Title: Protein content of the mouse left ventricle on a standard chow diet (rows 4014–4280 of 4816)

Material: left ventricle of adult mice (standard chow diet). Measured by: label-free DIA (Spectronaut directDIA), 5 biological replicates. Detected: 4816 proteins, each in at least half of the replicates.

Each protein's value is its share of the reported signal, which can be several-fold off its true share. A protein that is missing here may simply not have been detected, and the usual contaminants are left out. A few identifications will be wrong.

Symbol	Accession	Abundance (ppm)	Found in
Arhgef17	Q80U35	1.9	5/5
Trappc12	Q8K2L8	1.9	5/5
Pnpla2	Q8BJ56	1.9	5/5
Cdk6	Q64261	1.9	3/5
Stat6	P52633	1.9	4/5
Clec3b	P43025	1.9	5/5
Bnip3l	Q9Z2F7	1.9	4/5
Tecpr1	Q80VP0	1.9	5/5
Tbc1d10b	Q8BHL3	1.9	5/5
Ccar2	Q8VDP4	1.9	5/5
Cuedc1	Q8R3V6	1.9	5/5
Cers4	Q9D6J1	1.9	4/5
Trappc8	A0A286YCX6	1.9	5/5
Elp1	Q7TT37	1.9	5/5
Afg2a	Q3UMC0	1.9	5/5
Wdr5	P61965	1.9	5/5
Shoc2	O88520	1.9	5/5
Sbk1	A0A5F8MPV4	1.9	5/5
Tbc1d5	Q80XQ2	1.9	5/5
Mttp	O08601	1.9	5/5
Gamt	O35969	1.9	5/5
Cdc42ep4	Q9JM96	1.9	4/5
Ptp4a2	O70274	1.9	5/5
Atg9a	Q68FE2	1.9	5/5
Rabgap1	A2AWA9	1.9	5/5
Dnajc16	Q80TN4	1.9	3/5
Zdhhc5	Q8VDZ4	1.9	4/5
Mical2	Q8BML1	1.9	5/5
Irf3	P70671	1.9	5/5
Ndrg3	Q9QYF9	1.9	5/5
Fam185a	Q7TPD2	1.9	5/5
Akap9	Q70FJ1	1.9	5/5
Map4k4	A0A0A6YW53	1.9	5/5
Pank1	Q8K4K6	1.9	5/5
Gigyf2	Q6Y7W8	1.9	5/5
Ankzf1	Q80UU1	1.9	5/5
Far1	Q922J9	1.9	5/5
Pcnt	P48725	1.9	5/5
Wdr13	Q91V09	1.8	4/5
Alox5	P48999	1.8	5/5
Supt16h	Q920B9	1.8	5/5
Hdac6	Q9Z2V5	1.8	5/5
Cpb2	Q9JHH6	1.8	4/5
Mtrf1	Q8K126	1.8	5/5
Poglut1	Q8BYB9	1.8	5/5
Dgkz	A2AHK0	1.8	5/5
Ppp1r9b	Q6R891	1.8	5/5
Cox4i2	Q91W29	1.8	4/5
Thap4	Q6P3Z3	1.8	5/5
Apob	E9Q414	1.8	4/5
Efnb1	P52795	1.8	5/5
Tbc1d8b	A3KGB4	1.8	4/5
Ppp6r2	Q8R3Q2	1.8	5/5
Dph1	Q5NCQ5	1.8	4/5
Rae1	Q8C570	1.8	5/5
Commd7	Q8BG94	1.8	5/5
Bche	Q03311	1.8	4/5
Myo1d	Q5SYD0	1.8	5/5
Dapk3	O54784	1.8	4/5
Glipr2	Q9CYL5	1.8	5/5
Afap1l1	Q8BZI0	1.8	5/5
Cpn1	Q9JJN5	1.8	4/5
Fam98c	E9PYD1	1.8	4/5
Ddc	O88533	1.8	5/5
Pofut1	Q91ZW2	1.8	4/5
Cfp	P11680	1.8	5/5
Larp7	Q05CL8	1.8	5/5
Nhp2	Q9CRB2	1.8	5/5
Poglut2	Q9JHP7	1.8	5/5
Scpep1	Q920A5	1.8	4/5
Scaf4	Q7TSH6	1.8	5/5
Smarcb1	Q9Z0H3	1.8	5/5
Pgm2l1	Q8CAA7	1.8	4/5
Znf22	Q9ERU3	1.8	5/5
Arrb1	Q8BWG8	1.8	5/5
Ppp1r18	Q8BQ30	1.8	4/5
Dnajc13	D4AFX7	1.8	5/5
Kiaa2013	Q91X21	1.8	5/5
Pacs2	Q3V3Q7	1.8	5/5
Cnot2	Q8C5L3	1.8	5/5
Crot	Q9DC50	1.8	5/5
Stag2	O35638	1.8	4/5
Igtp	Q9DCE9	1.8	5/5
Bcl2l1	Q64373	1.8	5/5
Basp1	Q91XV3	1.8	5/5
Styxl2	Q148W8	1.8	5/5
Ccn2	P29268	1.8	4/5
Pla2g12a	Q9EPR2	1.8	5/5
Ciao2b	Q9D187	1.8	5/5
Trim47	Q8C0E3	1.8	5/5
Arhgef15	Q5FWH6	1.8	5/5
Ifit3	Q64345	1.8	5/5
Abcc8	B2RUS7	1.7	4/5
Riox2	Q8CD15	1.7	5/5
Thoc1	Q8R3N6	1.7	5/5
Cep68	Q8C0D9	1.7	5/5
Rpia	P47968	1.7	5/5
Angel2	Q8K1C0	1.7	5/5
Lsm14b	Q8CGC4	1.7	5/5
Trafd1	Q3UDK1	1.7	4/5
Gbp7	Q91Z40	1.7	5/5
Htatsf1	Q8BGC0	1.7	5/5
C4bpa	P08607	1.7	4/5
Papss2	O88428	1.7	5/5
Hdac1	O09106	1.7	5/5
Alox12	P39655	1.7	5/5
Nedd1	P33215	1.7	5/5
Commd4	Q9CQ02	1.7	4/5
Gipc3	Q8R5M0	1.7	5/5
Coro2b	Q8BH44	1.7	5/5
Gpn1	Q8VCE2	1.7	4/5
Stk38l	Q7TSE6	1.7	5/5
Arap1	Q4LDD4	1.7	3/5
Bloc1s4	Q8VED2	1.7	4/5
Ankrd28	Q505D1	1.7	5/5
Prmt7	Q922X9	1.7	5/5
Ddx28	Q9CWT6	1.7	5/5
Atxn3	Q9CVD2	1.7	5/5
Tor1b	Q9ER41	1.7	4/5
Mettl9	Q9EPL4	1.7	5/5
Jcad	Q5DTX6	1.7	5/5
Ppfibp2	O35711	1.7	5/5
Mettl15	Q9DCL4	1.7	5/5
Itfg2	Q91WI7	1.7	5/5
Gulp1	Q8K2A1	1.7	4/5
Prepl	Q8C167	1.7	4/5
Mmp9	P41245	1.7	4/5
Pglyrp2	Q8VCS0	1.7	4/5
Taok1	Q5F2E8	1.7	5/5
Capn7	Q9R1S8	1.7	5/5
Fuom	Q8R2K1	1.7	4/5
Nudt17	Q9CWD3	1.7	5/5
Mgl2	A9XX86	1.7	5/5
Mindy2	Q6PDI6	1.7	5/5
Parp4	E9PYK3	1.7	5/5
Neurl2	Q9D0S4	1.7	5/5
Rpusd4	Q9CWX4	1.7	5/5
Sil1	Q9EPK6	1.7	5/5
Trim7	Q5NCB7	1.7	4/5
Ulk3	Q3U3Q1	1.6	4/5
Kcp	Q3U492	1.6	5/5
Lemd3	Q9WU40	1.6	3/5
Ccdc50	Q810U5	1.6	4/5
Ublcp1	Q8BGR9	1.6	5/5
Wbp11	Q923D5	1.6	5/5
Nos3	P70313	1.6	5/5
Mfap1a/Mfap1b	C0HKD8	1.6	4/5
Wdsub1	Q9D0I6	1.6	5/5
Zyg11b	Q3UFS0	1.6	4/5
Sphk2	Q9JIA7	1.6	5/5
Nrip2	Q9JHR9	1.6	5/5
Gucy1a2	F8VQK3	1.6	5/5
Gatad2b	Q8VHR5	1.6	5/5
Selenot	P62342	1.6	5/5
Parp3	Q3ULW8	1.6	5/5
Pik3r1	P26450	1.6	5/5
Prpf38b	Q80SY5	1.6	3/5
Exoc6	A0A5F8MPW8	1.6	5/5
Ppp2r2d	Q925E7	1.6	3/5
Tpd52l1	O54818	1.6	5/5
Crybg3	A0A338P6N4	1.6	5/5
Mta3	E9Q794	1.6	5/5
Ptpn6	P29351	1.6	5/5
Mospd1	Q8VEL0	1.6	5/5
Slc7a5	Q9Z127	1.6	4/5
Aida	Q8C4Q6	1.6	5/5
Bloc1s5	Q8R015	1.6	5/5
Ndc1	Q8VCB1	1.6	5/5
Cul4b	A2A432	1.6	5/5
Osgepl1	Q6PEB4	1.6	4/5
Smpdl3a	P70158	1.6	5/5
Bcas2	Q9D287	1.6	5/5
Pkp4	Q68FH0	1.6	5/5
Exoc5	Q3TPX4	1.6	4/5
Rabep2	Q91WG2	1.6	5/5
Nucb2	P81117	1.6	5/5
Mydgf	Q9CPT4	1.6	5/5
Cd5l	Q9QWK4	1.6	5/5
Gopc	Q8BH60	1.6	5/5
Hpdl	Q8K248	1.6	5/5
Itgb2	P11835	1.6	5/5
Tpk1	Q9R0M5	1.6	5/5
Nefl	P08551	1.6	4/5
Zzef1	Q5SSH7	1.6	4/5
Ikbip	Q9DBZ1	1.6	4/5
Mtg2	A2AFK4	1.6	3/5
Rbm17	Q8JZX4	1.6	5/5
Commd6	Q3V4B5	1.6	4/5
Lipa	Q9Z0M5	1.6	5/5
Vipas39	Q8BGQ1	1.6	5/5
Casp8	O89110	1.6	5/5
Gtpbp3	Q923K4	1.6	5/5
Dohh	Q99LN9	1.6	5/5
Xpo5	Q924C1	1.6	5/5
Plek	Q9JHK5	1.6	5/5
Q9CWU4	Q9CWU4	1.6	5/5
Stx5	Q8K1E0	1.6	4/5
Tnip1	Q9WUU8	1.6	4/5
Ogfod3	Q9D136	1.6	5/5
Tcof1	O08784	1.6	5/5
Gde1	Q9JL56	1.6	5/5
Tmtc3	Q8BRH0	1.6	5/5
Tmem63b	Q3TWI9	1.6	5/5
Btd	Q8CIF4	1.6	5/5
Fryl	F8VQ05	1.6	5/5
Rgs6	Q9Z2H2	1.6	5/5
Gbf1	Q6DFZ1	1.6	5/5
Syn2	Q64332	1.6	5/5
Tsc2	Q61037	1.6	5/5
Nelfb	Q8C4Y3	1.6	5/5
Septin6	Q9R1T4	1.6	5/5
Shc1	P98083	1.6	5/5
Spryd7	Q3TFQ1	1.6	5/5
Entpd5	Q9WUZ9	1.6	4/5
Ric8a	Q3TIR3	1.5	4/5
Lsm2	O35900	1.5	4/5
Sec61g	P60060	1.5	3/5
Diaph1	O08808	1.5	5/5
Lmtk2	Q3TYD6	1.5	5/5
Ccpg1	Q640L3	1.5	5/5
Skic8	Q9ERF3	1.5	4/5
Sacs	Q9JLC8	1.5	5/5
Pygl	Q9ET01	1.5	5/5
Rpl37a	P61514	1.5	5/5
Itih5	Q8BJD1	1.5	4/5
Nck2	O55033	1.5	5/5
Mthfd1l	Q3V3R1	1.5	3/5
Stk11	Q9WTK7	1.5	4/5
Camk2b	Q5SVJ0	1.5	5/5
Enpp3	Q6DYE8	1.5	4/5
Slc25a1	Q8JZU2	1.5	4/5
Ube4a	G3X9Y5	1.5	5/5
Cdkl4	Q3TZA2	1.5	4/5
Tmem87a	Q8BXN9	1.5	5/5
Eif4g3	Q80XI3	1.5	5/5
Ik	Q9Z1M8	1.5	5/5
Washc2	Q6PGL7	1.5	5/5
Znf326	O88291	1.5	5/5
Hm13	Q9D8V0	1.5	5/5
Cpsf1	Q9EPU4	1.5	5/5
Mia2	Q91ZV0	1.5	5/5
Epn3	Q91W69	1.5	5/5
Rint1	Q8BZ36	1.5	5/5
Rbm42	Q91V81	1.5	5/5
Ube3b	Q9ES34	1.5	5/5
Htra1	Q9R118	1.5	5/5
Tax1bp1	Q3UKC1	1.5	4/5
Ube2j1	Q9JJZ4	1.5	5/5
Plekha5	E9Q6H8	1.5	5/5
Ankfy1	Q810B6	1.5	5/5
Angptl2	Q9R045	1.5	4/5
Ubr1	O70481	1.5	5/5
Pcsk1n	Q9QXV0	1.5	5/5
Zfr	O88532	1.5	5/5
Atg16l1	Q8C0J2	1.5	4/5
Anapc1	P53995	1.5	5/5
Gtf2f2	Q8R0A0	1.5	5/5
Cep162	Q6ZQ06	1.5	4/5
Rapgef1	A0A5F8MPI9	1.5	5/5
Fem1al/Fem1aa	Q8C0T1	1.5	4/5
Plekho2	Q8K124	1.5	5/5
Ano6	Q6P9J9	1.5	5/5
Crocc	Q8CJ40	1.5	4/5
Ifit2	Q64112	1.5	4/5
Gnb5	P62881	1.5	5/5
Tsnax	Q9QZE7	1.5	4/5
Cdk17	Q8K0D0	1.5	4/5